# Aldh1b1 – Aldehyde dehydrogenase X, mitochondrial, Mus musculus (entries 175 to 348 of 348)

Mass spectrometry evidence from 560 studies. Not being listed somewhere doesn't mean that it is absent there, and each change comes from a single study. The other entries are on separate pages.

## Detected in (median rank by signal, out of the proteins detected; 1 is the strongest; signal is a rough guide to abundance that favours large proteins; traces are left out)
- cortical cultures | no. 2900 of 4200 (1 study)
- immortalized macrophages | no. 3200 of 4900 (1 study)
- Th2 cells | no. 3900 of 7200 (2 studies, 3400 to 4400)
- anterior presomitic mesoderm | no. 4000 of 7500 (1 study)
- somites | no. 4000 of 7500 (1 study)
- CD4+ T cells | no. 4000 of 7100 (7 studies, 1900 to 4300)
- skeletal muscle | no. 3800 of 6500 (3 studies, 1800 to 4700)
- bEnd.3 cells | no. 3600 of 5600 (1 study)
- kidney tubules | no. 3900 of 6600 (1 study)
- activated splenocytes | no. 3500 of 5000 (1 study)
- lymph node T cells | no. 4100 of 7000 (1 study)
- gonadal white adipocytes | no. 4300 of 7600 (1 study)
- gonadal adipose tissue | no. 4300 of 6400 (1 study)
- microglia | no. 4500 of 6800 (4 studies, 840 to 4900)
- brown adipose tissue | no. 4900 of 7900 (1 study)
- embryo head | no. 4800 of 7400 (1 study)
- dorsal root ganglion | no. 5200 of 7900 (3 studies, 3100 to 6000)

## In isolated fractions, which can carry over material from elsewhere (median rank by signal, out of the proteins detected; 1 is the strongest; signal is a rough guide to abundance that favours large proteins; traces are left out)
- bone marrow, membranes | no. 130 of 8500 (1 study)
- intestinal organoids, mitochondria | no. 78 of 2700 (1 study)
- small intestine, extracellular vesicles | no. 48 of 900 (1 study)
- liver, nuclear extract | no. 130 of 6500 (1 study)
- pancreas, soluble fraction | no. 140 of 4000 (1 study)
- primary hepatocytes, insoluble fraction | no. 100 of 2200 (1 study)
- liver, cytoplasm | no. 190 of 6600 (1 study)
- liver, extracellular matrix | no. 160 of 2800 (1 study)
- liver, mitochondria | no. 130 of 1800 (8 studies, middle half 100 to 180)
- kidney tubular epithelial cells, mitochondria | no. 150 of 1400 (1 study)
- heart, mitochondria | no. 250 of 1700 (5 studies, 160 to 410)
- liver, membranes | no. 400 of 3500 (1 study)
- striatum, synaptic mitochondria | no. 220 of 1000 (1 study)
- striatum, synaptosomes | no. 730 of 7800 (1 study)
- hippocampus, synaptosomes | no. 580 of 4900 (4 studies, 480 to 1100)
- brain, mitochondria | no. 440 of 2400 (3 studies, 240 to 480)
- liver, extracellular vesicles | no. 330 of 1400 (1 study)
- heart, membranes | no. 640 of 4900 (1 study)
- cerebral cortex, synaptoneurosomes | no. 860 of 8600 (1 study)
- hippocampus, FACS-sorted mossy fiber synaptosomes | no. 500 of 2400 (1 study)
- synaptosomes | no. 490 of 2300 (2 studies, 360 to 620)
- intestine, integral membranes | no. 470 of 1900 (1 study)
- striatum synaptosomes, synaptosomes | no. 550 of 2500 (1 study)
- brain, synaptoneurosomes | no. 720 of 4300 (1 study)
- cerebral cortex, synaptosomes | no. 960 of 6400 (2 studies, 420 to 1500)
- heart, decellularized extracellular matrix | no. 640 of 2600 (1 study)
- brain, synaptic vesicles | no. 820 of 3100 (1 study)
- frontal cortex, synaptosomes | no. 810 of 3000 (1 study)
- hippocampus, P2 membrane fraction | no. 830 of 2900 (1 study)
- striatum, synaptic membranes | no. 850 of 3000 (1 study)
- cortical neuron soma, soma | no. 1200 of 5800 (1 study)
- brain, membranes | no. 1100 of 4300 (2 studies, 920 to 1400)
- cortical neuron neurites, neurites | no. 1300 of 4500 (1 study)
- small intestinal epithelial cells, membranes | no. 1600 of 6400 (1 study)
- inferior colliculus, synaptosome-enriched P2 fraction | no. 1400 of 4700 (1 study)
- heart left ventricle, soluble fraction | no. 1500 of 5500 (1 study)

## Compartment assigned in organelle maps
- mitochondrion | cortical neurons, primary neurons, kidney, liver, E14TG2a cells

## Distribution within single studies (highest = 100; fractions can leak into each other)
- liver mitochondria 100, heart mitochondria 14, kidney mitochondria 3, brown adipose tissue mitochondria 1
- right atrium 100, left atrium 81, left ventricle 17, right ventricle 13
- liver 100, brain 30, kidney 18
- BV-2 cells 100, cultured microglia 83, microglia 7
- hippocampus 100, cerebral cortex 98, cerebellum 18
- liver 100, brain 25, kidney 20
- large intestine 100, small intestine 36, liver 20, heart 13, down to gonadal adipose tissue 2
- dorsal spinal cord 100, paw skin 25, dorsal root ganglion 24, sciatic nerve 21
- striatum 100, hippocampus 100, olfactory bulb 98, frontal cortex 87, down to cerebellum 9
- fractions of 4T1 cells: small extracellular vesicles 100, large extracellular vesicles 67, 2800 g pellet 64, blebbisomes 20, down to motile vesicles 13

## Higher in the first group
- MYCi361 vs untreated, both activated, in primary B cells from mouse lymph nodes: 1.5-fold (n=3)
- anti-CD40 + IL-4 (40 h) vs naive, in B cells purified from lymph nodes of adult C57BL/6 mice: 1.6-fold (n=3)
- LPS vs untreated, in bone marrow-derived macrophages of C57BL/6 mice differentiated in culture with CSF1: 2.4-fold (n=3)
- LPS (10 ng/ml, 24 h) vs untreated, in bone marrow-derived macrophages differentiated in vitro with M-CSF from C57BL/6J mice: 1.5-fold (n=4)
- leukemia with heterozygous mutant IL7R vs control pro/pre-B cells, in sorted CD45-intermediate B220-intermediate IgM-negative pro- and pre-B cell precursors from bone marrow of mice: 1.5-fold (n=3)
- germline Ucp1 knockout vs wild type, in brown adipose tissue of adult mice: 4.7-fold (n=8)
- high-fat diet vs normal chow diet, in interscapular brown adipose tissue of mice: 2.5-fold (n=4)
- CYLD-deficient vs wild-type, day 3 of reprogramming, in mouse embryonic fibroblasts and early iPSC colonies during reprogramming with Yamanaka factors: 1.9-fold (n=3)
- 72 h of epiblast-like cell induction vs untreated, in mouse embryonic stem cells (E14TG2a) differentiated towards epiblast-like cells: 1.7-fold (n=4)
- epiblast-like stem cells (72 h) vs 2iL ground state, in mouse E14Tg2a embryonic stem cells: 1.9-fold (n=3)
- mTOR inhibitor (48 h) vs untreated, in mouse E14 embryonic stem cells: 1.6-fold (n=3)
- catalytic-mutant LSD1 (A540E/K662A) rescue vs Lsd1 knockout, in mouse CCE embryonic stem cells: 1.3-fold (n=4)
- medium from Atg7 knockout adipocytes vs medium from wild type adipocytes, both on high-fat diet, in medium conditioned for 24 h by gonadal white adipose tissue adipocytes from high-fat-diet-fed mice: 1.7-fold (n=4)
- Ssbp1 knockout vs control, in ultrapure mitochondria isolated from hearts of 17-week-old mice: 4-fold (n=5)
- heterozygous Chchd10 mutant knock-in vs wild type, in heart tissue of mice: 2.6-fold (n=4)
- Tfam knockout vs control, in Percoll-purified mitochondria from hearts of mice: 3.2-fold (n=2)
- Mterf4 knockout vs control, in Percoll-purified mitochondria from hearts of mice: 5-fold (n=4)
- Lrpprc knockout vs control, in Percoll-purified mitochondria from hearts of mice: 4.3-fold (n=3)
- Twnk knockout vs control, in Percoll-purified mitochondria from hearts of mice: 2.1-fold (n=3)
- Barth syndrome model vs wild type, both given solvent, in heart tissue of mice: 12-fold (n=3)
- AAV wild-type Rbm20 vs PBS, in wild-type mice, in hearts of mice: 2.2-fold (n=4)
- alcohol-containing diet vs pair-fed control diet, in laser-microdissected crypts of the ileum of adult C57BL mice: 3.6-fold (n=7)
- differentiated enterocyte-like state (Wnt inhibition with IWP-2) vs crypt-like state (Wnt stimulation with CHIR99021), in mini-gut organoids grown from mouse Lgr5+ intestinal stem cells in Matrigel: 1.9-fold (n=3)
- differentiated (Wnt inhibition, IWP-2) vs crypt-like (Wnt stimulation, CHIR99021), in mini-gut organoids grown in Matrigel from mouse Lgr5+ intestinal stem cells: 1.9-fold (n=3)
- DEN-induced tumor vs saline-treated liver, in mitochondria isolated from liver of adult C3H/HeJ mice: 4.9-fold (n=8)
- DEN-induced tumor vs nontumor tissue of DEN-treated mice, in mitochondria isolated from liver of adult C3H/HeJ mice: 2.2-fold (n=9)
- CCl4 vs olive oil control, in liver of male C57BL/6 mice: 1.6-fold (n=3)
- MYC-driven hepatocellular carcinoma (MYC on) vs normal liver (MYC off), in liver of LAP-tTA/tetO-MYC mice: 3.3-fold (n=9)
- hepatocyte Tsc1 knockout vs wild type, in livers of adult female mice after 24 h fasting: 1.4-fold (n=4)
- high-fat diet vs regular chow diet, 6 months, in liver of Ldlr-deficient mice: 1.5-fold (n=6)
- liver-specific Lonp1 knockout vs wild type, in liver of mice: 3.4-fold (n=3)
- old (19-21 months) vs young adult (3-4 months), in liver of mice: 1.7-fold (n=5)
- arachidonic acid-rich ARASCO oil diet vs standard HFFC diet, in Faah S268D knock-in mice, in liver of adult mice fed a high-fat, high-fructose, high-cholesterol (HFFC) diet: 1.6-fold (n=7)
- hepatocyte-specific Atg7 knockout vs control, in cytoplasmic fraction of livers from 3-month-old C57BL/6 mice: 2.1-fold
- long-acting glucagon analogue vs vehicle, chow diet, in liver of mice: 1.7-fold (n=4)
- high-fat diet vs normal chow diet, in liver of mice: 1.8-fold (n=8)
- LPS (100 ng/ml, 24 h) vs untrained, in macrophages differentiated in culture from mouse Hoxb8 progenitors with M-CSF: 3-fold (n=4)
- poly(I:C) (10 µg/ml, 24 h) vs untrained, in macrophages differentiated in culture from mouse Hoxb8 progenitors with M-CSF: 3.1-fold (n=4)
- APP NL-G-F knock-in vs wild type, 6 months old, in CD11b-positive microglia isolated from cerebrum of mice: 1.9-fold (n=3)
- APP NL-G-F knock-in vs wild type, 12 months old, in CD11b-positive microglia isolated from cerebrum of mice: 2.8-fold (n=3)
- Cln3Δex7/8 homozygous vs control, at 12 months of age, in acutely isolated (CD11b MACS) microglia from mice: 2-fold (n=4)
- E15.5 vs E14, in neocortex lysate of CD-1 mice: 2.5-fold (n=3)
- 24 h 2D culture of primary hepatocytes vs whole liver, in primary hepatocytes isolated from liver of adult male C57BL/6NTac mice and 2D-cultured vs liver of adult male C57BL/6NTac mice: 2.4-fold (n=8)
- round spermatids vs late diplotene spermatocytes, in sorted male germ cells from mouse testis: 4.9-fold (n=3)
- early diplotene vs late pachytene spermatocytes, in sorted male germ cells from mouse testis: 2.4-fold (n=3)
- 4 weeks vs 1 week of age, in spleen of C57BL/6J mice: 2.2-fold (n=10)
- Mov10l1 conditional knockout vs littermate control, in testes of adult mice: 1.6-fold (n=5)

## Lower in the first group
- activated vs naive, in primary B cells from mouse lymph nodes: 2-fold (n=3)
- anti-IgM (40 h) vs naive, in B cells purified from lymph nodes of adult C57BL/6 mice: 2.4-fold (n=3)
- Compound 27 Elovl1 inhibitor (5 days) vs vehicle, in cytoplasmic fraction of bone marrow cells from INR leukemic mice co-cultured with bone marrow endothelial cells: 2.9-fold (n=3)
- Compound 27 Elovl1 inhibitor (7 days) vs vehicle, in membrane fraction of bone marrow cells from INR leukemic mice co-cultured with bone marrow endothelial cells: 3.4-fold (n=3)
- aged vs postnatal day 25, in brain of mice: 5.9-fold (n=3)
- Dot1l knockout vs wild type, in mouse CD8 T cells activated and expanded in culture for 8 days: 1.5-fold (n=4)
- CD3/CD28 stimulation for 48 h vs not stimulated, Foxk1 knockout, in CD8+ T cells from wild-type mice: 2.7-fold (n=4)
- epithelial Dhps deletion vs floxed control, both infected with Citrobacter rodentium, in isolated colonic epithelial cells of mice: 2.3-fold (n=3)
- wild-type C. rodentium-attached cells (6 dpi) vs uninfected, in EpCAM+ colonic epithelial cells sorted from distal colon of C57BL/6 mice: 2-fold (n=3)
- CRM12 C. rodentium-attached cells (6 dpi) vs uninfected, in EpCAM+ colonic epithelial cells sorted from distal colon of C57BL/6 mice: 1.5-fold (n=3)
- Usp30 knockout vs wild type, IL-2 maintained, in in vitro activated cytotoxic T lymphocytes from mouse, maintained in IL-2: 5-fold (n=4)
- Usp30 knockout vs wild type, both restimulated with anti-CD3 for 4.5 h plus cycloheximide, in in vitro activated cytotoxic T lymphocytes from mouse, maintained in IL-2: 4.9-fold (n=4)
- treated vs untreated, in distal colon of mice: 1.6-fold (n=8)
- Hpb infection (day 14) vs naive, in mast cell ST2 cKO mice, in duodenum of adult MCPT5Cre x ST2f/f mast cell ST2 conditional knockout mice: 1.6-fold (n=4)
- Lsd1 knockout vs wild type, in mouse CCE embryonic stem cells: 1.3-fold (n=4)
- epiblast-like cells (48 h differentiation) vs naive embryonic stem cells, both wild type, in epiblast-like cells differentiated for 48 h from mouse J1 embryonic stem cells vs naive mouse J1 embryonic stem cells cultured in 2i/LIF: 3.8-fold (n=3)
- 48 h vs 0 h, in mouse embryonic stem cell-derived gastruloids: 2.8-fold (n=3)
- 72 h vs 0 h, in mouse embryonic stem cell-derived gastruloids: 6.8-fold (n=3)
- 96 h vs 0 h, in mouse embryonic stem cell-derived gastruloids: 2.3-fold (n=3)
- 120 h vs 0 h, in mouse embryonic stem cell-derived gastruloids: 5-fold (n=3)
- aged (24 months) vs young (2 months), in decellularized extracellular matrix of heart tissue from mice: 2.3-fold (n=3)
- Kdm5b knockout pool vs wild type, in immortalized adult-derived mouse microglial (IMG) cells: 1.7-fold (n=3)
- high-fat diet-induced obesity vs chow-fed control, in inguinal white adipose tissue of adult male C57BL/6J mice: 2.6-fold (n=5)
- wild-type Citrobacter rodentium infection vs uninfected, in intestinal epithelial cells isolated from the colon of mice: 1.4-fold (n=2)
- 4 weeks vs 1 week of age, in kidney of C57BL/6J mice: 1.9-fold (n=10)
- polypharmacy vs control, young females, in left ventricle of young adult female C57BL/6JArc mice: 1.8-fold (n=5)
- polypharmacy vs control, old females, in left ventricle of old female C57BL/6JArc mice: 1.8-fold (n=5)
- polypharmacy vs control, old males, in left ventricle of old male C57BL/6JArc mice: 2-fold (n=7)
- high-fat diet and L-NAME vs standard chow diet, in left ventricle of adult mice: 1.5-fold (n=5)
- MC38 liver metastases vs intact liver, in decellularized and ECM-enriched liver of C57BL/6 mice: 12-fold (n=4)
- high-fat diet alternating with ketogenic diet vs high-fat diet alone, in liver of adult male C57BL/6J mice: 2.7-fold (n=2)
- ACE2 knockout vs wild type, in liver of adult mice: 1.4-fold (n=4)
- IgE, IL-4 and IL-33 vs untreated, in cultured primary mouse mast cells: 1.6-fold (n=4)
- glutamatergic neuron-specific Fbxo7 knockout vs wild type, in synaptic membrane fraction from striatum of mice: 1.6-fold (n=3)
- human aromatase overexpression (AROM+) vs wild type, in testis of 11-month-old male mice: 2.1-fold (n=3)

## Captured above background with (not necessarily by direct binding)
- Nex-TurboID vs wild type without TurboID, in streptavidin pull-downs of biotinylated proteins from brain of adult mice: 2.1-fold (n=3)

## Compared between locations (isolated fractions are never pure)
- MoVes vs small EVs, in extracellular vesicles from mouse 4T1 breast cancer cells: 6.7-fold lower (n=3)
- MoVes vs large EVs, in extracellular vesicles from mouse 4T1 breast cancer cells: 5.8-fold lower (n=3)
- brain capillary fraction vs whole brain lysate, in Mus musculus: 6.9-fold lower (n=4)
- isolated brain endothelial cells vs full brain tissue, in Mus musculus: 17-fold lower (n=4)
- cerebellum vs hippocampus, males, in Mus musculus synaptic membranes: 2.1-fold lower (n=4)
- cerebellum vs frontal cortex, in Mus musculus: 8.6-fold lower (n=8)
- secretory progenitors and deep crypt secretory cells vs stem cells, in Mus musculus: 1.7-fold lower (n=3)
- cTECs vs mTECs, in Mus musculus: 1.6-fold lower (n=3)
- dorsal spinal cord vs dorsal root ganglia, in Mus musculus: 4.1-fold higher (n=6)
- heart vs brown adipose tissue, in Mus musculus mitochondria: 18-fold higher (n=5)
- kidney vs liver, in Mus musculus mitochondria: 24-fold lower (n=5)
- kidney vs brain, in Mus musculus: 1.7-fold lower (n=2)
- kidney vs liver, ZT4, in Mus musculus nuclear extract: 60-fold lower (n=3)
- kidney vs liver, ZT7, in Mus musculus nuclear extract: 62-fold lower (n=3)
- kidney vs liver, ZT10, in Mus musculus nuclear extract: 58-fold lower (n=3)
- left atrium vs left ventricle, in heart tissue of mice: 4.9-fold higher (n=3)
- liver vs heart, in Mus musculus mitochondria: 7-fold higher (n=5)
- lobule layer 8 vs lobule layer 1, in hepatocytes sorted by CD73 and E-cadherin from mouse liver: 11000-fold higher (n=5)
- liver vs brain, in Mus musculus: 3.3-fold higher (n=2)
- pericentric heterochromatin vs whole nuclei, liver, in Mus musculus liver: quantified only in liver nuclei (n=3)
- liver vs brain, in Mus musculus: 4-fold higher (n=2)
- lung vs liver, ZT7, in Mus musculus nuclear extract: 37-fold lower (n=3)
- lung vs liver, ZT10, in Mus musculus nuclear extract: 65-fold lower (n=3)
- pDC vs cDC1, in Mus musculus: 1.9-fold higher (n=4)
- pDC vs cDC2, in Mus musculus: 1.6-fold higher (n=4)
- right atrium vs right ventricle, in heart tissue of mice: 7.3-fold higher (n=3)
- epithelial cell-enriched fraction vs whole jejunum tissue, in Mus musculus: 2.4-fold higher (n=9)